# AZGP1 (Alpha-2-glycoprotein 1, zinc-binding) in Oryctolagus cuniculus

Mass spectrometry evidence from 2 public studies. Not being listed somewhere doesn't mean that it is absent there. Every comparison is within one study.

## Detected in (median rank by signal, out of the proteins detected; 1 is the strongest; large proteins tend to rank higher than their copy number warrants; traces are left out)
* heart left ventricle; #1200 of 4300 (1 study)

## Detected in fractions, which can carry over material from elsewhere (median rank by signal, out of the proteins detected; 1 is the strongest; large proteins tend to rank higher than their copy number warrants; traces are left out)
* blood serum, depleted of abundant proteins; #52 of 310 (1 study)
* blood serum, depleted of abundant proteins (Oryctolagus cuniculus with Schistosoma japonicum); #62 of 280 (1 study)